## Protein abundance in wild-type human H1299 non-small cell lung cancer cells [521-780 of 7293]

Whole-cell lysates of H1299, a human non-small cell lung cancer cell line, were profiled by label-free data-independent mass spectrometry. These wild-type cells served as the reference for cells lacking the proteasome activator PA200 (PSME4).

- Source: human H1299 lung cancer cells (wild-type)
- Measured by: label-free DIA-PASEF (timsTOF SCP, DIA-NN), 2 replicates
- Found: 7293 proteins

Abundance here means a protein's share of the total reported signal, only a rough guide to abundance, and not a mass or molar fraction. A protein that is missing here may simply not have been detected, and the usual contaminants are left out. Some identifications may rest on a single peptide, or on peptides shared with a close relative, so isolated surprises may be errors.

Vesicle-fusing ATPase (NSF): 0.043%; Bifunctional glutamate/proline--tRNA ligase (EPRS1): 0.043%; Serine/arginine-rich splicing factor 1 (SRSF1): 0.043%; Small ribosomal subunit protein uS15 (RPS13): 0.043%; Charged multivesicular body protein 1b (CHMP1B): 0.043%; Electron transfer flavoprotein subunit alpha, mitochondrial (ETFA): 0.043%; Mitochondrial import receptor subunit TOM40 homolog (TOMM40): 0.043%; ADP/ATP translocase 3 (SLC25A6): 0.043%; Monofunctional C1-tetrahydrofolate synthase, mitochondrial (MTHFD1L): 0.042%; Pyridoxine-5'-phosphate oxidase (PNPO): 0.042%; Polyribonucleotide nucleotidyltransferase 1, mitochondrial (PNPT1): 0.042%; MICOS complex subunit MIC60 (IMMT): 0.042%; Ubiquitin-conjugating enzyme E2 Z (UBE2Z): 0.042%; Tumor protein D54 (TPD52L2): 0.042%; C-Jun-amino-terminal kinase-interacting protein 4 (SPAG9): 0.042%; DNA polymerase delta subunit 2 (POLD2): 0.042%; Carnitine O-palmitoyltransferase 1, liver isoform (CPT1A): 0.042%; Eukaryotic translation initiation factor 3 subunit C (EIF3C): 0.042%; Four and a half LIM domains protein 1 (FHL1): 0.042%; 26S proteasome regulatory subunit 4 (PSMC1): 0.042%; Small ribosomal subunit protein eS8 (RPS8): 0.042%; Phosphoserine aminotransferase (PSAT1): 0.042%; Thioredoxin-related transmembrane protein 1 (TMX1): 0.042%; ATP-dependent RNA helicase DDX3X (DDX3X): 0.042%; Cytosolic non-specific dipeptidase (CNDP2): 0.042%; Protein-glutamine gamma-glutamyltransferase 2 (TGM2): 0.042%.
Coiled-coil domain-containing protein 124 (CCDC124): 0.041%; Translocon-associated protein subunit delta (SSR4): 0.041%; Cytochrome b-c1 complex subunit 2, mitochondrial (UQCRC2): 0.041%; Large ribosomal subunit protein uL29m (MRPL47): 0.041%; Acidic leucine-rich nuclear phosphoprotein 32 family member A (ANP32A): 0.041%; ATP-binding cassette sub-family F member 1 (ABCF1): 0.041%; Talin-1 (TLN1): 0.041%; Large ribosomal subunit protein eL42 (RPL36A): 0.041%; Heterogeneous nuclear ribonucleoprotein D0 (HNRNPD): 0.041%; Fibronectin (FN1): 0.041%; Sarcoplasmic/endoplasmic reticulum calcium ATPase 2 (ATP2A2): 0.041%; Leucine--tRNA ligase, cytoplasmic (LARS1): 0.041%; Calcyclin-binding protein (CACYBP): 0.041%; Tubulin beta-4A chain (TUBB4A): 0.041%; Histone H2B type F-S (H2BC12L): 0.041%; Ubiquitin-conjugating enzyme E2 D3 (UBE2D3): 0.041%; Integrin alpha-6 (ITGA6): 0.041%; Protein diaphanous homolog 1 (DIAPH1): 0.041%; Phosphoenolpyruvate carboxykinase [GTP], mitochondrial (PCK2): 0.041%; Beta-galactosidase (GLB1): 0.04%; MAP7 domain-containing protein 1 (MAP7D1): 0.04%; Large ribosomal subunit protein uL1 (RPL10A): 0.04%; DnaJ homolog subfamily C member 8 (DNAJC8): 0.04%; Putative RNA-binding protein Luc7-like 2 (LUC7L2): 0.04%; Aspartate--tRNA ligase, cytoplasmic (DARS1): 0.04%; Very-long-chain enoyl-CoA reductase (TECR): 0.04%.
Ras-related protein Rab-10 (RAB10): 0.04%; Probable RNA-binding protein 19 (RBM19): 0.04%; Obscurin-like protein 1 (OBSL1): 0.04%; Ribonuclease inhibitor (RNH1): 0.04%; Electron transfer flavoprotein subunit beta (ETFB): 0.04%; Flavin reductase (NADPH) (BLVRB): 0.04%; Secernin-1 (SCRN1): 0.04%; Glutamine amidotransferase-like class 1 domain-containing protein 3B, mitochondrial (GATD3B): 0.04%; Vacuolar protein sorting-associated protein 29 (VPS29): 0.04%; Protein arginine N-methyltransferase 1 (PRMT1): 0.04%; Isocitrate dehydrogenase [NAD] subunit alpha, mitochondrial (IDH3A): 0.04%; Kinetochore-associated protein 1 (KNTC1): 0.039%; Synaptotagmin-like protein 2 (SYTL2): 0.039%; Peptidyl-prolyl cis-trans isomerase FKBP1A (FKBP1A): 0.039%; Cyclin-dependent kinase 1 (CDK1): 0.039%; Elongation factor 1-beta (EEF1B2): 0.039%; Copper transport protein ATOX1 (ATOX1): 0.039%; Acyl-coenzyme A diphosphatase NUDT19 (NUDT19): 0.039%; Tubulin alpha-3C chain (TUBA3C): 0.039%; Vesicle-associated membrane protein-associated protein A (VAPA): 0.039%; RuvB-like 2 (RUVBL2): 0.039%; Sorting nexin-6 (SNX6): 0.039%; 3-hydroxyacyl-CoA dehydrogenase type-2 (HSD17B10): 0.039%; D-dopachrome decarboxylase (DDT): 0.039%; Amino acid transporter heavy chain SLC3A2 (SLC3A2): 0.039%; Alpha-centractin (ACTR1A): 0.039%.
SERPINE1 mRNA-binding protein 1 (SERBP1): 0.039%; NADH dehydrogenase [ubiquinone] 1 alpha subcomplex subunit 10, mitochondrial (NDUFA10): 0.038%; Dynamin-2 (DNM2): 0.038%; Solute carrier family 2, facilitated glucose transporter member 1 (SLC2A1): 0.038%; Multifunctional protein CAD (CAD): 0.038%; ATP-dependent RNA helicase DHX15 (DHX15): 0.038%; 26S proteasome non-ATPase regulatory subunit 8 (PSMD8): 0.038%; Signal peptidase complex subunit 2 (SPCS2): 0.038%; Prolyl endopeptidase (PREP): 0.038%; RNA-binding protein 3 (RBM3): 0.038%; ADP-ribosylation factor 5 (ARF5): 0.038%; Small COPII coat GTPase SAR1A (SAR1A): 0.038%; Inositol polyphosphate multikinase (IPMK): 0.038%; Ubiquitin-like modifier-activating enzyme 1 (UBA1): 0.038%; Serine/arginine-rich splicing factor 6 (SRSF6): 0.038%; Protein cereblon (CRBN): 0.038%; UDP-glucose:glycoprotein glucosyltransferase 1 (UGGT1): 0.038%; Protein Niban 2 (NIBAN2): 0.038%; Glycogen phosphorylase, liver form (PYGL): 0.038%; Septin-2 (SEPTIN2): 0.038%; ATP synthase F(0) complex subunit g, mitochondrial (ATP5MG): 0.038%; RNA-binding protein FXR1 (FXR1): 0.038%; dCTP pyrophosphatase 1 (DCTPP1): 0.038%; Serine/threonine-protein phosphatase PP1-alpha catalytic subunit (PPP1CA): 0.038%; DNA replication licensing factor MCM2 (MCM2): 0.038%; DNA replication licensing factor MCM3 (MCM3): 0.037%.
Actin-related protein 2/3 complex subunit 3 (ARPC3): 0.037%; Insulin-degrading enzyme (IDE): 0.037%; Serine-threonine kinase receptor-associated protein (STRAP): 0.037%; Nucleolin (NCL): 0.037%; Proteasome subunit beta type-1 (PSMB1): 0.037%; Cytochrome c oxidase subunit 1 (MT-CO1): 0.037%; Mitochondrial antiviral-signaling protein (MAVS): 0.037%; Copine-1 (CPNE1): 0.037%; Phosphoserine phosphatase (PSPH): 0.037%; Guanine nucleotide-binding protein G(i) subunit alpha-2 (GNAI2): 0.037%; Heterogeneous nuclear ribonucleoprotein Q (SYNCRIP): 0.037%; Signal peptide peptidase (HM13): 0.037%; Cation-independent mannose-6-phosphate receptor (IGF2R): 0.037%; Ribosomal protein eS27-like (RPS27L): 0.037%; Coatomer subunit beta (COPB1): 0.037%; Ras-related protein Rab-5C (RAB5C): 0.037%; Dynamin-like GTPase OPA1, mitochondrial (OPA1): 0.037%; 2,4-dienoyl-CoA reductase [(3E)-enoyl-CoA-producing], mitochondrial (DECR1): 0.037%; Nuclear mitotic apparatus protein 1 (NUMA1): 0.037%; ATP synthase F(1) complex subunit gamma, mitochondrial (ATP5F1C): 0.037%; NADH-ubiquinone oxidoreductase 75 kDa subunit, mitochondrial (NDUFS1): 0.037%; Small ribosomal subunit protein eS6 (RPS6): 0.037%; CD63 antigen (CD63): 0.037%; Serine/threonine-protein kinase OSR1 (OXSR1): 0.036%; ATP synthase peripheral stalk subunit d, mitochondrial (ATP5PD): 0.036%; Dolichyl-diphosphooligosaccharide--protein glycosyltransferase 48 kDa subunit (DDOST): 0.036%.
Proteasome subunit alpha type-4 (PSMA4): 0.036%; Anamorsin (CIAPIN1): 0.036%; Cytochrome b-c1 complex subunit 8 (UQCRQ): 0.036%; NADH dehydrogenase [ubiquinone] 1 alpha subcomplex subunit 9, mitochondrial (NDUFA9): 0.036%; Small ribosomal subunit protein uS5 (RPS2): 0.036%; Calpain-2 catalytic subunit (CAPN2): 0.036%; Proteasome activator complex subunit 2 (PSME2): 0.036%; NADH dehydrogenase [ubiquinone] 1 alpha subcomplex subunit 13 (NDUFA13): 0.036%; Syntaxin-7 (STX7): 0.036%; Large proline-rich protein BAG6 (BAG6): 0.036%; Nuclear pore complex protein Nup160 (NUP160): 0.036%; IST1 homolog (IST1): 0.036%; Phenylalanine--tRNA ligase alpha subunit (FARSA): 0.036%; Large ribosomal subunit protein uL30 (RPL7): 0.035%; THO complex subunit 4 (ALYREF): 0.035%; Eukaryotic translation initiation factor 2 subunit 2 (EIF2S2): 0.035%; Leukotriene A-4 hydrolase (LTA4H): 0.035%; Delta(14)-sterol reductase LBR (LBR): 0.035%; Vasodilator-stimulated phosphoprotein (VASP): 0.035%; Nuclear pore complex protein Nup98-Nup96 (NUP98): 0.035%; Proteasome subunit beta type-4 (PSMB4): 0.035%; Transmembrane protein 43 (TMEM43): 0.035%; Poly(rC)-binding protein 1 (PCBP1): 0.035%; Succinate--CoA ligase [ADP/GDP-forming] subunit alpha, mitochondrial (SUCLG1): 0.035%; NADPH:adrenodoxin oxidoreductase, mitochondrial (FDXR): 0.035%; COP9 signalosome complex subunit 5 (COPS5): 0.035%.
CYFIP-related Rac1 interactor B (CYRIB): 0.035%; Signal recognition particle 9 kDa protein (SRP9): 0.035%; Aminopeptidase B (RNPEP): 0.035%; Spectrin beta chain, non-erythrocytic 1 (SPTBN1): 0.035%; Quinone oxidoreductase (CRYZ): 0.035%; Protein SGT1 homolog (SUGT1): 0.035%; Actin-related protein 3 (ACTR3): 0.035%; Coronin-1C (CORO1C): 0.035%; Zinc finger CCHC domain-containing protein 3 (ZCCHC3): 0.035%; Guanine nucleotide-binding protein G(t) subunit alpha-3 (GNAT3): 0.035%; Diphosphoinositol polyphosphate phosphohydrolase 1 (NUDT3): 0.035%; Kinesin-1 heavy chain (KIF5B): 0.035%; Mitochondrial import receptor subunit TOM34 (TOMM34): 0.035%; Ubiquilin-1 (UBQLN1): 0.035%; GMP synthase [glutamine-hydrolyzing] (GMPS): 0.035%; Arginine--tRNA ligase, cytoplasmic (RARS1): 0.035%; Extended synaptotagmin-1 (ESYT1): 0.035%; Twinfilin-2 (TWF2): 0.035%; Protein FAM3C (FAM3C): 0.035%; Inosine-5'-monophosphate dehydrogenase 2 (IMPDH2): 0.034%; Inorganic pyrophosphatase (PPA1): 0.034%; Alpha-ketoglutarate dehydrogenase component 4 (KGD4): 0.034%; Cell division control protein 42 homolog (CDC42): 0.034%; Proteasome subunit alpha type-3 (PSMA3): 0.034%; Tumor protein D52 (TPD52): 0.034%; Phosphatidylinositol transfer protein beta isoform (PITPNB): 0.034%.
Glutaminase kidney isoform, mitochondrial (GLS): 0.034%; Protein arginine N-methyltransferase 5 (PRMT5): 0.034%; RuvB-like 1 (RUVBL1): 0.034%; Acetyl-CoA acetyltransferase, mitochondrial (ACAT1): 0.034%; Copine-3 (CPNE3): 0.034%; High mobility group protein B2 (HMGB2): 0.034%; Jouberin (AHI1): 0.034%; Small ribosomal subunit protein eS24 (RPS24): 0.034%; Eukaryotic translation initiation factor 5 (EIF5): 0.034%; Mitochondrial import inner membrane translocase subunit TIM44 (TIMM44): 0.034%; NADP-dependent malic enzyme, mitochondrial (ME3): 0.034%; Cytochrome b5 type B (CYB5B): 0.034%; Small glutamine-rich tetratricopeptide repeat-containing protein alpha (SGTA): 0.034%; 26S proteasome regulatory subunit 10B (PSMC6): 0.034%; Regulator of chromosome condensation (RCC1): 0.034%; Malignant T-cell-amplified sequence 1 (MCTS1): 0.034%; Importin-7 (IPO7): 0.033%; Tyrosine-protein phosphatase non-receptor type 1 (PTPN1): 0.033%; Putative hydrolase DDAH2 (DDAH2): 0.033%; Glucosamine-6-phosphate deaminase 1 (GNPDA1): 0.033%; 26S proteasome non-ATPase regulatory subunit 6 (PSMD6): 0.033%; Mitochondrial carrier homolog 2 (MTCH2): 0.033%; Uroporphyrinogen decarboxylase (UROD): 0.033%; Serine/arginine-rich splicing factor 7 (SRSF7): 0.033%; U1 small nuclear ribonucleoprotein 70 kDa (SNRNP70): 0.033%; Bifunctional methylenetetrahydrofolate dehydrogenase/cyclohydrolase, mitochondrial (MTHFD2): 0.033%.
EF-hand domain-containing protein D2 (EFHD2): 0.033%; Hsp90 co-chaperone Cdc37 (CDC37): 0.033%; Leucine-rich repeat-containing protein 59 (LRRC59): 0.033%; Platelet-activating factor acetylhydrolase IB subunit beta (PAFAH1B1): 0.033%; Glycerol-3-phosphate dehydrogenase, mitochondrial (GPD2): 0.033%; Cullin-associated NEDD8-dissociated protein 1 (CAND1): 0.033%; Eukaryotic translation initiation factor 3 subunit E (EIF3E): 0.033%; CD9 antigen (CD9): 0.033%; Eukaryotic peptide chain release factor subunit 1 (ETF1): 0.033%; Stathmin-2 (STMN2): 0.033%; ADP/ATP translocase 1 (SLC25A4): 0.033%; Serine/arginine-rich splicing factor 2 (SRSF2): 0.033%; GTP-binding protein Rheb (RHEB): 0.033%; Large neutral amino acids transporter small subunit 1 (SLC7A5): 0.032%; Transmembrane emp24 domain-containing protein 2 (TMED2): 0.032%; Serine/threonine-protein kinase PAK 2 (PAK2): 0.032%; Phosphatidylinositol transfer protein alpha isoform (PITPNA): 0.032%; N-alpha-acetyltransferase 10 (NAA10): 0.032%; Ubiquitin-like protein ISG15 (ISG15): 0.032%; Small ribosomal subunit protein eS28 (RPS28): 0.032%; Succinate dehydrogenase [ubiquinone] flavoprotein subunit, mitochondrial (SDHA): 0.032%; Glutamine--fructose-6-phosphate aminotransferase [isomerizing] 1 (GFPT1): 0.032%; Adenylate kinase isoenzyme 1 (AK1): 0.032%; Small ribosomal subunit protein mS25 (MRPS25): 0.032%; Eukaryotic translation initiation factor 3 subunit J (EIF3J): 0.032%; Myosin-11 (MYH11): 0.032%.
SH3 domain-containing kinase-binding protein 1 (SH3KBP1): 0.032%; Aspartate--tRNA ligase, mitochondrial (DARS2): 0.032%; V-type proton ATPase catalytic subunit A (ATP6V1A): 0.032%; Guanine nucleotide-binding protein G(I)/G(S)/G(T) subunit beta-1 (GNB1): 0.032%; SUMO-conjugating enzyme UBC9 (UBE2I): 0.032%; Dihydropyrimidinase-related protein 2 (DPYSL2): 0.032%; Protein sprouty homolog 4 (SPRY4): 0.032%; Coatomer subunit delta (ARCN1): 0.032%; Dihydroorotate dehydrogenase (quinone), mitochondrial (DHODH): 0.032%; Fatty acid CoA ligase Acsl3 (ACSL3): 0.032%; Prelamin-A/C (LMNA): 0.032%; ADP-sugar pyrophosphatase (NUDT5): 0.032%; Calpastatin (CAST): 0.032%; Dynein axonemal heavy chain 11 (DNAH11): 0.032%; tRNA methyltransferase 10 homolog C (TRMT10C): 0.031%; Keratin, type I cytoskeletal 18 (KRT18): 0.031%; Delta-1-pyrroline-5-carboxylate dehydrogenase, mitochondrial (ALDH4A1): 0.031%; Alpha-taxilin (TXLNA): 0.031%; La-related protein 1 (LARP1): 0.031%; Succinate dehydrogenase [ubiquinone] iron-sulfur subunit, mitochondrial (SDHB): 0.031%; Angio-associated migratory cell protein (AAMP): 0.031%; Twinfilin-1 (TWF1): 0.031%; AP-1 complex subunit gamma-1 (AP1G1): 0.031%; Omega-amidase NIT2 (NIT2): 0.031%; Glutaredoxin-3 (GLRX3): 0.031%; Ribosomal protein eL42-like (RPL36AL): 0.031%.